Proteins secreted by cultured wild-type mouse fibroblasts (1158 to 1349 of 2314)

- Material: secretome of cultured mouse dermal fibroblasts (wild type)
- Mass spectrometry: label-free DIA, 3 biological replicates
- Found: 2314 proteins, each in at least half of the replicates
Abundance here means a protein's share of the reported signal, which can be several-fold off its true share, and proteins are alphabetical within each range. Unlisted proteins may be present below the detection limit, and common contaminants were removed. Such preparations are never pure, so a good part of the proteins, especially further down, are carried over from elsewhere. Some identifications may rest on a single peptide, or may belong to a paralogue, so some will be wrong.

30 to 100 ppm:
{"Symbol": "Aco1", "Description": "Cytoplasmic aconitate hydratase", "Usual location": "cytoplasm and cytosol"}
{"Symbol": "Actl6a", "Description": "Actin-like protein 6A", "Usual location": "nucleus"}
{"Symbol": "Ak3", "Description": "GTP:AMP phosphotransferase AK3, mitochondrial", "Usual location": "mitochondrion"}
{"Symbol": "Akr1b10", "Description": "Aldo-keto reductase family 1, member B10 (aldose reductase)", "Usual location": ""}
{"Symbol": "Aldh16a1", "Description": "Aldehyde dehydrogenase family 16 member A1", "Usual location": ""}
{"Symbol": "Ampd2", "Description": "AMP deaminase 2", "Usual location": ""}
{"Symbol": "Arpc1a", "Description": "Actin-related protein 2/3 complex subunit 1A", "Usual location": "cytoplasm and cytoskeleton"}
{"Symbol": "Atp6v1e1", "Description": "V-type proton ATPase subunit E 1", "Usual location": "apical cell membrane and cytoplasmic vesicle"}
{"Symbol": "Atxn2l", "Description": "Ataxin-2-like protein", "Usual location": "membrane and cytoplasm"}
{"Symbol": "B4gat1", "Description": "Beta-1,4-glucuronyltransferase 1", "Usual location": "Golgi"}
{"Symbol": "Bicd2", "Description": "Protein bicaudal D homolog 2", "Usual location": "Golgi and cytoplasm"}
{"Symbol": "Bin1", "Description": "Myc box-dependent-interacting protein 1", "Usual location": "nucleus and cytoplasm"}
{"Symbol": "Bub3", "Description": "Mitotic checkpoint protein BUB3", "Usual location": "nucleus and chromosome"}
{"Symbol": "Bzw1", "Description": "eIF5-mimic protein 2", "Usual location": ""}
{"Symbol": "C1qbp", "Description": "Complement component 1 Q subcomponent-binding protein, mitochondrial", "Usual location": "mitochondrion and nucleus"}
{"Symbol": "C2", "Description": "Complement C2", "Usual location": "secreted and cell surface"}
{"Symbol": "Cachd1", "Description": "VWFA and cache domain-containing protein 1", "Usual location": "membrane"}
{"Symbol": "Carm1", "Description": "Histone-arginine methyltransferase CARM1", "Usual location": "nucleus and cytoplasm"}
{"Symbol": "Cat", "Description": "Catalase", "Usual location": "peroxisome"}
{"Symbol": "Cbx1", "Description": "Chromobox protein homolog 1", "Usual location": "nucleus"}
{"Symbol": "Ccdc124", "Description": "Coiled-coil domain-containing protein 124", "Usual location": "cytoplasm and cytoskeleton"}
{"Symbol": "Ccn5", "Description": "CCN family member 5", "Usual location": "secreted"}
{"Symbol": "Clns1a", "Description": "Methylosome subunit pICln", "Usual location": "cytoplasm and cytosol"}
{"Symbol": "Cnpy4", "Description": "Protein canopy homolog 4", "Usual location": "secreted"}
{"Symbol": "Col18a1", "Description": "Collagen alpha-1(XVIII) chain", "Usual location": "secreted and extracellular space"}
{"Symbol": "Comt", "Description": "Catechol O-methyltransferase", "Usual location": "cytoplasm and cell membrane"}
{"Symbol": "Cops3", "Description": "COP9 signalosome complex subunit 3", "Usual location": "cytoplasm and nucleus"}
{"Symbol": "Cops4", "Description": "COP9 signalosome complex subunit 4", "Usual location": "cytoplasm and nucleus"}
{"Symbol": "Cops6", "Description": "COP9 signalosome complex subunit 6", "Usual location": "cytoplasm and nucleus"}
{"Symbol": "Copz1", "Description": "Coatomer subunit zeta-1", "Usual location": "cytoplasm and Golgi"}
{"Symbol": "Cpxm1", "Description": "Probable carboxypeptidase X1", "Usual location": "secreted"}
{"Symbol": "Crtap", "Description": "Cartilage-associated protein", "Usual location": "secreted and extracellular space"}
{"Symbol": "Ctbs", "Description": "Di-N-acetylchitobiase", "Usual location": "lysosome"}
{"Symbol": "Ctla2a", "Description": "Protein CTLA-2-alpha", "Usual location": "secreted"}
{"Symbol": "Ctps1", "Description": "CTP synthase 1", "Usual location": "cytoplasm and cytosol"}
{"Symbol": "Cul1", "Description": "Cullin-1", "Usual location": ""}
{"Symbol": "Dbnl", "Description": "Drebrin-like protein", "Usual location": "cytoplasm and cytoskeleton"}
{"Symbol": "Dcps", "Description": "m7GpppX diphosphatase", "Usual location": "cytoplasm and nucleus"}
{"Symbol": "Dcun1d1", "Description": "DCN1-like protein 1", "Usual location": "nucleus and cytoplasm"}
{"Symbol": "Denr", "Description": "Density-regulated protein", "Usual location": "cytoplasm"}
{"Symbol": "Dhx15", "Description": "ATP-dependent RNA helicase DHX15", "Usual location": "nucleus and nucleolus"}
{"Symbol": "Dlg2/Dlg1", "Description": "Disks large homolog 2", "Usual location": "cell membrane and postsynaptic density"}
{"Symbol": "Dlk1", "Description": "Protein delta homolog 1", "Usual location": "membrane and cytoplasm"}
{"Symbol": "Dlst", "Description": "Dihydrolipoyllysine-residue succinyltransferase component of 2-oxoglutarate dehydrogenase complex, mitochondrial", "Usual location": "mitochondrion and nucleus"}
{"Symbol": "Dnase2", "Description": "Deoxyribonuclease-2-alpha", "Usual location": "lysosome"}
{"Symbol": "Egfr", "Description": "Epidermal growth factor receptor", "Usual location": "cell membrane and endoplasmic reticulum"}
{"Symbol": "Eif1b/Eif1", "Description": "Eukaryotic translation initiation factor 1b", "Usual location": ""}
{"Symbol": "Eif3i", "Description": "Eukaryotic translation initiation factor 3 subunit I", "Usual location": "cytoplasm"}
{"Symbol": "Eif3l", "Description": "Eukaryotic translation initiation factor 3 subunit L", "Usual location": "cytoplasm"}
{"Symbol": "Emilin3", "Description": "EMILIN-3", "Usual location": "secreted and extracellular space"}
{"Symbol": "Enpp5", "Description": "Ectonucleotide pyrophosphatase/phosphodiesterase family member 5", "Usual location": "secreted and membrane"}
{"Symbol": "Esyt1", "Description": "Extended synaptotagmin-1", "Usual location": "endoplasmic reticulum and cell membrane"}
{"Symbol": "Faf1", "Description": "FAS-associated factor 1", "Usual location": "nucleus"}
{"Symbol": "Fgfr1", "Description": "Fibroblast growth factor receptor 1", "Usual location": "cell membrane and nucleus"}
{"Symbol": "Fnta", "Description": "Protein farnesyltransferase/geranylgeranyltransferase type-1 subunit alpha", "Usual location": ""}
{"Symbol": "Fubp1", "Description": "Far upstream element-binding protein 1", "Usual location": "nucleus"}
{"Symbol": "Fuca1", "Description": "Tissue alpha-L-fucosidase", "Usual location": "lysosome"}
{"Symbol": "Fuca2", "Description": "Plasma alpha-L-fucosidase", "Usual location": "secreted"}
{"Symbol": "G3bp2", "Description": "Ras GTPase-activating protein-binding protein 2", "Usual location": "cytoplasm and stress granule"}
{"Symbol": "Gclc", "Description": "Glutamate--cysteine ligase catalytic subunit", "Usual location": ""}
{"Symbol": "Gclm", "Description": "Glutamate--cysteine ligase regulatory subunit", "Usual location": ""}
{"Symbol": "Gm17067", "Description": "Predicted gene 17067", "Usual location": ""}
{"Symbol": "Gm2a", "Description": "Ganglioside GM2 activator", "Usual location": "lysosome"}
{"Symbol": "Grem2", "Description": "Gremlin-2", "Usual location": "secreted"}
{"Symbol": "Gspt2/Gspt1", "Description": "Eukaryotic peptide chain release factor GTP-binding subunit ERF3B", "Usual location": "cytoplasm"}
{"Symbol": "Hebp2", "Description": "Heme-binding protein 2", "Usual location": "cytoplasm and mitochondrion"}
{"Symbol": "Hibch", "Description": "3-hydroxyisobutyryl-CoA hydrolase, mitochondrial", "Usual location": "mitochondrion"}
{"Symbol": "Hmbs", "Description": "Porphobilinogen deaminase", "Usual location": "cytoplasm and cytosol"}
{"Symbol": "Hmcn1", "Description": "Hemicentin-1", "Usual location": "secreted and extracellular space"}
{"Symbol": "Hmga1", "Description": "High mobility group protein HMG-I/HMG-Y", "Usual location": "nucleus and chromosome"}
{"Symbol": "Hnrnph2/Hnrnph1", "Description": "Heterogeneous nuclear ribonucleoprotein H2", "Usual location": "nucleus and nucleoplasm"}
{"Symbol": "Hnrnpu", "Description": "Heterogeneous nuclear ribonucleoprotein U", "Usual location": "nucleus and chromosome"}
{"Symbol": "Idh3a", "Description": "Isocitrate dehydrogenase [NAD] subunit alpha, mitochondrial", "Usual location": "mitochondrion"}
{"Symbol": "Impact", "Description": "Protein IMPACT", "Usual location": "cytoplasm"}
{"Symbol": "Inpp1", "Description": "Inositol polyphosphate 1-phosphatase", "Usual location": ""}
{"Symbol": "Itga5", "Description": "Integrin alpha-5", "Usual location": "cell membrane and cell junction"}
{"Symbol": "Itgb1", "Description": "Integrin beta-1", "Usual location": "cell membrane and cell projection"}
{"Symbol": "Kctd17", "Description": "Potassium channel tetramerisation domain-containing 17", "Usual location": ""}
{"Symbol": "Khdrbs3/Khdrbs1/Khdrbs2", "Description": "KH domain-containing, RNA-binding, signal transduction-associated protein 3", "Usual location": "nucleus"}
{"Symbol": "Kpna2", "Description": "Importin subunit alpha-1", "Usual location": "cytoplasm and nucleus"}
{"Symbol": "Kpna6", "Description": "Importin subunit alpha-7", "Usual location": "cytoplasm"}
{"Symbol": "Lbh", "Description": "Protein LBH", "Usual location": "nucleus and cytoplasm"}
{"Symbol": "Ldb3", "Description": "LIM domain-binding protein 3", "Usual location": "cytoplasm and perinuclear region"}
{"Symbol": "Ldlr", "Description": "Low-density lipoprotein receptor", "Usual location": "cell membrane and membrane"}
{"Symbol": "Lman2", "Description": "Vesicular integral-membrane protein VIP36", "Usual location": "Golgi"}
{"Symbol": "Lrrc15", "Description": "Leucine-rich repeat-containing protein 15", "Usual location": "cell membrane"}
{"Symbol": "Lypla1", "Description": "Acyl-protein thioesterase 1", "Usual location": "cytoplasm and cell membrane"}
{"Symbol": "Mamdc2", "Description": "MAM domain-containing protein 2", "Usual location": "secreted and extracellular space"}
{"Symbol": "Manba", "Description": "Beta-mannosidase", "Usual location": "lysosome"}
{"Symbol": "Map1a", "Description": "Microtubule-associated protein 1A", "Usual location": "cytoplasm and cytoskeleton"}
{"Symbol": "Map2k1", "Description": "Dual specificity mitogen-activated protein kinase kinase 1", "Usual location": "cytoplasm and cytoskeleton"}
{"Symbol": "Map3k20", "Description": "Mitogen-activated protein kinase kinase kinase 20", "Usual location": "cytoplasm and nucleus"}
{"Symbol": "Map7d1", "Description": "MAP7 domain-containing protein 1", "Usual location": "cytoplasm and cytoskeleton"}
{"Symbol": "Mat2a", "Description": "S-adenosylmethionine synthase isoform type-2", "Usual location": ""}
{"Symbol": "Matr3", "Description": "Matrin-3", "Usual location": "nucleus"}
{"Symbol": "Mcfd2", "Description": "Multiple coagulation factor deficiency protein 2 homolog", "Usual location": "endoplasmic reticulum and Golgi"}
{"Symbol": "Megf10", "Description": "Multiple epidermal growth factor-like domains protein 10", "Usual location": "cell membrane and cell projection"}
{"Symbol": "Mob1a/Mob1b", "Description": "MOB kinase activator 1A", "Usual location": ""}
{"Symbol": "Mob4", "Description": "MOB-like protein phocein", "Usual location": "cytoplasm and perinuclear region"}
{"Symbol": "Mov10", "Description": "Putative helicase MOV-10", "Usual location": "cytoplasm and p-body"}
{"Symbol": "Naa20", "Description": "N-alpha-acetyltransferase 20", "Usual location": "cytoplasm and nucleus"}
{"Symbol": "Naa25", "Description": "N-alpha-acetyltransferase 25, NatB auxiliary subunit", "Usual location": "cytoplasm"}
{"Symbol": "Nans", "Description": "N-acetylneuraminate-9-phosphate synthase", "Usual location": "cytoplasm"}
{"Symbol": "Nectin2", "Description": "Nectin-2", "Usual location": "cell membrane"}
{"Symbol": "Nes", "Description": "Nestin", "Usual location": ""}
{"Symbol": "Nherf1", "Description": "Na(+)/H(+) exchange regulatory cofactor NHE-RF1", "Usual location": "cytoplasm and apical cell membrane"}
{"Symbol": "Nhlrc3", "Description": "NHL repeat-containing protein 3", "Usual location": ""}
{"Symbol": "Nipsnap3b", "Description": "Protein NipSnap homolog 3B", "Usual location": "cytoplasm and cytosol"}
{"Symbol": "Nrbp1", "Description": "Nuclear receptor-binding protein", "Usual location": "cytoplasm and cell cortex"}
{"Symbol": "Ntan1", "Description": "Protein N-terminal asparagine amidohydrolase", "Usual location": "cytoplasm"}
{"Symbol": "Pabpc4", "Description": "Polyadenylate-binding protein", "Usual location": ""}
{"Symbol": "Pamr1", "Description": "Inactive serine protease PAMR1", "Usual location": "secreted"}
{"Symbol": "Parva", "Description": "Alpha-parvin", "Usual location": "cell junction and focal adhesion"}
{"Symbol": "Pbxip1", "Description": "Pre-B-cell leukemia transcription factor-interacting protein 1", "Usual location": "cytoplasm and cytoskeleton"}
{"Symbol": "Pdxdc1", "Description": "Pyridoxal-dependent decarboxylase domain-containing protein 1", "Usual location": ""}
{"Symbol": "Pfdn5", "Description": "Prefoldin subunit 5", "Usual location": "nucleus"}
{"Symbol": "Pgrmc1", "Description": "Membrane-associated progesterone receptor component 1", "Usual location": "microsome membrane and endoplasmic reticulum"}
{"Symbol": "Plcb3", "Description": "1-phosphatidylinositol 4,5-bisphosphate phosphodiesterase beta-3", "Usual location": "cytoplasm and membrane"}
{"Symbol": "Poglut3", "Description": "Protein O-glucosyltransferase 3", "Usual location": "endoplasmic reticulum"}
{"Symbol": "Ppm1a", "Description": "Protein phosphatase 1A", "Usual location": "nucleus and cytoplasm"}
{"Symbol": "Ppme1", "Description": "Protein phosphatase methylesterase 1", "Usual location": ""}
{"Symbol": "Ppp1cb", "Description": "Serine/threonine-protein phosphatase PP1-beta catalytic subunit", "Usual location": "cytoplasm and nucleus"}
{"Symbol": "Ppp1cc", "Description": "Serine/threonine-protein phosphatase PP1-gamma catalytic subunit", "Usual location": "cytoplasm and nucleus"}
{"Symbol": "Ppp1r2", "Description": "Protein phosphatase inhibitor 2", "Usual location": ""}
{"Symbol": "Ppp1r7", "Description": "Protein phosphatase 1 regulatory subunit 7", "Usual location": "nucleus"}
{"Symbol": "Ppp4c", "Description": "Serine/threonine-protein phosphatase 4 catalytic subunit", "Usual location": "cytoplasm and nucleus"}
{"Symbol": "Ppp5c", "Description": "Serine/threonine-protein phosphatase 5", "Usual location": "nucleus and cytoplasm"}
{"Symbol": "Prelp", "Description": "Prolargin", "Usual location": "secreted and extracellular space"}
{"Symbol": "Prkar2a", "Description": "cAMP-dependent protein kinase type II-alpha regulatory subunit", "Usual location": "cytoplasm and cell membrane"}
{"Symbol": "Prrc2c", "Description": "Protein PRRC2C", "Usual location": "cytoplasm and stress granule"}
{"Symbol": "Psmd4", "Description": "26S proteasome non-ATPase regulatory subunit 4", "Usual location": ""}
{"Symbol": "Psmd7", "Description": "26S proteasome non-ATPase regulatory subunit 7", "Usual location": ""}
{"Symbol": "Pter", "Description": "N-acetyltaurine hydrolase", "Usual location": "cytoplasm and cytosol"}
{"Symbol": "Ptma", "Description": "Prothymosin alpha", "Usual location": "nucleus"}
{"Symbol": "Ptpn11", "Description": "Tyrosine-protein phosphatase non-receptor type 11", "Usual location": "cytoplasm"}
{"Symbol": "Ptprz1", "Description": "Receptor-type tyrosine-protein phosphatase zeta", "Usual location": "cell membrane and secreted"}
{"Symbol": "Pts", "Description": "6-pyruvoyl tetrahydrobiopterin synthase", "Usual location": ""}
{"Symbol": "Pvr", "Description": "Poliovirus receptor", "Usual location": ""}
{"Symbol": "Pycr3", "Description": "Pyrroline-5-carboxylate reductase 3", "Usual location": "cytoplasm"}
{"Symbol": "Ranbp3", "Description": "Ran-binding protein 3", "Usual location": "cytoplasm and nucleus"}
{"Symbol": "Rbbp9", "Description": "Serine hydrolase RBBP9", "Usual location": ""}
{"Symbol": "Rbp1", "Description": "Retinol-binding protein 1", "Usual location": "cytoplasm and lipid droplet"}
{"Symbol": "Rpl13", "Description": "Large ribosomal subunit protein eL13", "Usual location": "cytoplasm"}
{"Symbol": "Rpl17", "Description": "Large ribosomal subunit protein uL22", "Usual location": "cytoplasm"}
{"Symbol": "Rpl27a", "Description": "Large ribosomal subunit protein uL15", "Usual location": "cytoplasm"}
{"Symbol": "Rpl34", "Description": "Large ribosomal subunit protein eL34", "Usual location": "cytoplasm and cytosol"}
{"Symbol": "Rpl35", "Description": "Large ribosomal subunit protein uL29", "Usual location": "cytoplasm"}
{"Symbol": "Rpl35a", "Description": "Large ribosomal subunit protein eL33", "Usual location": "cytoplasm"}
{"Symbol": "Rps2", "Description": "Small ribosomal subunit protein uS5", "Usual location": "cytoplasm and nucleus"}
{"Symbol": "Rps5", "Description": "Small ribosomal subunit protein uS7", "Usual location": "cytoplasm and nucleus"}
{"Symbol": "Rras/Rras2", "Description": "Ras-related protein R-Ras", "Usual location": "cell membrane"}
{"Symbol": "Rwdd1", "Description": "RWD domain-containing protein 1", "Usual location": ""}
{"Symbol": "Scp2", "Description": "Sterol carrier protein 2", "Usual location": "cytoplasm and peroxisome"}
{"Symbol": "Sec23b", "Description": "Protein transport protein Sec23B", "Usual location": "cytoplasmic vesicle and copii-coated vesicle membrane"}
{"Symbol": "Sec24b", "Description": "Sec24-related gene family, member B (S. cerevisiae)", "Usual location": ""}
{"Symbol": "Sec24c", "Description": "Sec24-related gene family, member C (S. cerevisiae)", "Usual location": ""}
{"Symbol": "Selenof", "Description": "Selenoprotein F", "Usual location": "endoplasmic reticulum"}
{"Symbol": "Serpinb9g", "Description": "NK21B", "Usual location": ""}
{"Symbol": "Siae", "Description": "Sialate O-acetylesterase", "Usual location": "lysosome and cytoplasm"}
{"Symbol": "Skic8", "Description": "Superkiller complex protein 8", "Usual location": "nucleus and cytoplasm"}
{"Symbol": "Slc3a2", "Description": "Amino acid transporter heavy chain SLC3A2", "Usual location": "apical cell membrane and cell membrane"}
{"Symbol": "Snx1/Snx2", "Description": "Sorting nexin-1", "Usual location": "endosome membrane and Golgi"}
{"Symbol": "Snx3", "Description": "Sorting nexin-3", "Usual location": "early endosome and cytoplasmic vesicle"}
{"Symbol": "Spr", "Description": "Sepiapterin reductase", "Usual location": "cytoplasm"}
{"Symbol": "Srp9", "Description": "Signal recognition particle 9 kDa protein", "Usual location": "cytoplasm"}
{"Symbol": "Stxbp1", "Description": "Syntaxin-binding protein 1", "Usual location": "cytoplasm and cytosol"}
{"Symbol": "Svil", "Description": "Supervillin", "Usual location": "cell membrane and cytoplasm"}
{"Symbol": "Swap70", "Description": "Switch-associated protein 70", "Usual location": "cytoplasm and cell membrane"}
{"Symbol": "Tes", "Description": "Testin", "Usual location": "cytoplasm and cell junction"}
{"Symbol": "Thumpd1", "Description": "THUMP domain-containing protein 1", "Usual location": ""}
{"Symbol": "Timm8a1/Timm8a2", "Description": "Mitochondrial import inner membrane translocase subunit Tim8 A", "Usual location": "mitochondrion"}
{"Symbol": "Timm8b", "Description": "Mitochondrial import inner membrane translocase subunit Tim8 B", "Usual location": "mitochondrion"}
{"Symbol": "Tln2", "Description": "Talin-2", "Usual location": "cytoplasm and cell junction"}
{"Symbol": "Tmpo", "Description": "Lamina-associated polypeptide 2, isoforms alpha/zeta", "Usual location": "nucleus and chromosome"}
{"Symbol": "Tnfrsf1a", "Description": "Tumor necrosis factor receptor superfamily member 1A", "Usual location": "cell membrane and Golgi"}
{"Symbol": "Tor1aip1", "Description": "Torsin-1A-interacting protein 1", "Usual location": "nucleus"}
{"Symbol": "Tsg101", "Description": "Tumor susceptibility gene 101 protein", "Usual location": "cytoplasm and early endosome membrane"}
{"Symbol": "Tsnax", "Description": "Translin-associated protein X", "Usual location": "cytoplasm and perinuclear region"}
{"Symbol": "Twf2", "Description": "Twinfilin-2", "Usual location": "cytoplasm and cytoskeleton"}
{"Symbol": "Ube2a", "Description": "Ubiquitin-conjugating enzyme E2 A", "Usual location": "late endosome and lysosome"}
{"Symbol": "Ube2q1/Ube2q2", "Description": "Ubiquitin-conjugating enzyme E2 Q1", "Usual location": "nucleus and cell projection"}
{"Symbol": "Ubfd1", "Description": "Ubiquitin domain-containing protein UBFD1", "Usual location": ""}
{"Symbol": "Ufd1", "Description": "Ubiquitin recognition factor in ER-associated degradation protein 1", "Usual location": "nucleus and cytoplasm"}
{"Symbol": "Uso1", "Description": "General vesicular transport factor p115", "Usual location": "cytoplasm and cytosol"}
{"Symbol": "Vapb", "Description": "Vesicle-associated membrane protein-associated protein B", "Usual location": "endoplasmic reticulum"}
{"Symbol": "Vbp1", "Description": "Prefoldin subunit 3", "Usual location": "cytoplasm and nucleus"}
{"Symbol": "Vta1", "Description": "Vacuolar protein sorting-associated protein VTA1 homolog", "Usual location": "cytoplasm and endosome membrane"}
{"Symbol": "Wasf2", "Description": "Actin-binding protein WASF2", "Usual location": "cytoplasm and cytoskeleton"}
{"Symbol": "Wfdc13", "Description": "WAP four-disulfide core domain protein 13", "Usual location": "secreted"}
{"Symbol": "Xdh", "Description": "Xanthine dehydrogenase/oxidase", "Usual location": "cytoplasm and peroxisome"}
{"Symbol": "Ykt6", "Description": "Synaptobrevin homolog YKT6", "Usual location": "cytoplasm and cytosol"}
{"Symbol": "Zbtb8os", "Description": "Protein archease", "Usual location": ""}